== Acetyltransferase (SCO1624) in Streptomyces coelicolor ==

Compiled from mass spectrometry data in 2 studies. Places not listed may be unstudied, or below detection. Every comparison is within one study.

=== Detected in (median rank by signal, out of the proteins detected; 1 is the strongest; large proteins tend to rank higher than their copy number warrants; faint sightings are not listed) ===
cultured cells | no. 1500 of 2100 (1 study)

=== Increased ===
Streptomyces coelicolor colonies grown on SFM agar | strain 2H1I vs wild type | 4.5x (n=3)
Streptomyces coelicolor colonies grown on SFM agar | strain 9H1A vs wild type | 5.6x (n=3)

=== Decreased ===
Streptomyces coelicolor colonies grown on SFM agar | strain 8H1B vs wild type | 1.6x (n=3)
Streptomyces coelicolor colonies grown on SFM agar | strain 9H1B vs wild type | 1.8x (n=3)